PF3D7_1117700 (GTP-binding nuclear protein) in Plasmodium falciparum

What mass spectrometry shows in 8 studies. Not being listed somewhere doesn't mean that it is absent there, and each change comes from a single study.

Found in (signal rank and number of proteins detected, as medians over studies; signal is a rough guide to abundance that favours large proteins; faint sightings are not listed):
* cultured cells — no. 30 of 3500 (3 studies, 28 to 31)
* gametocytes — no. 34 of 4300 (1 study)
* asexual blood stage (Plasmodium falciparum with Homo sapiens) — no. 52 of 5900 (1 study)
* cultured cells (Plasmodium falciparum with Homo sapiens) — no. 41 of 2500 (1 study)
* stage V gametocytes — no. 41 of 2300 (1 study)

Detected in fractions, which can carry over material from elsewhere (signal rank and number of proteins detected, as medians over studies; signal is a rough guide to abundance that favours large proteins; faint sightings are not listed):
* gametocytes, 45-60% sucrose fraction — no. 160 of 1700 (1 study)
* gametocytes, 35-45% sucrose fraction — no. 240 of 1700 (1 study)
* gametocytes, 25-35% sucrose fraction — no. 260 of 1600 (1 study)

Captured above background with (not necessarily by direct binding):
* streptavidin pull-downs from schizont-stage Plasmodium falciparum NF54 parasites cultured in human erythrocytes; PfSAMS-GFP-BirA pull-down vs wild-type NF54 control pull-down: 3.6× (n=3)